## PGM5 (Phosphoglucomutase 5) in Macaca mulatta

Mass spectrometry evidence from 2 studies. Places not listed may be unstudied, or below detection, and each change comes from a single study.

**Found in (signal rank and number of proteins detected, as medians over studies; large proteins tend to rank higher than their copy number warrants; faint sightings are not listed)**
- fallopian tube	#110 of 6400 (1 study)
- aortic arch	#110 of 4800 (1 study)
- carotid artery	#130 of 4500 (1 study)
- femoral artery	#130 of 3500 (1 study)
- uterus	#160 of 4800 (1 study)
- cecum	#210 of 6500 (1 study)
- ileocecum	#210 of 5300 (1 study)
- stomach	#280 of 6600 (1 study)
- femoral vein	#220 of 3300 (1 study)
- duodenum	#360 of 5900 (1 study)
- heart	#510 of 3300 (1 study)
- ovary	#990 of 4400 (1 study)
- lung	#1300 of 6200 (1 study)
- skin of back	#1400 of 5300 (1 study)
- spleen	#1700 of 6400 (1 study)
- thyroid gland	#1500 of 5000 (1 study)
- skeletal muscle	#1000 of 2000 (1 study)
- thymus	#1900 of 6800 (1 study)
- facial skin	#1400 of 3400 (1 study)
- adrenal gland	#2400 of 7100 (1 study)
- hypothalamus	#2700 of 6100 (1 study)
- pancreas	#3000 of 5300 (1 study)
- frontal pole	#3800 of 6000 (1 study)
- kidney	#4000 of 5900 (1 study)

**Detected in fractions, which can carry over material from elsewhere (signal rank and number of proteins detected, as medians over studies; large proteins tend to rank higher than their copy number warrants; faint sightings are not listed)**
- lens nucleus, water-insoluble fraction	#36 of 270 (1 study)
- lens nucleus, water-soluble fraction	#51 of 180 (1 study)

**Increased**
- ovary of female rhesus macaques; elderly (23-27 years) vs juvenile (3 years): 2.2× (n=4)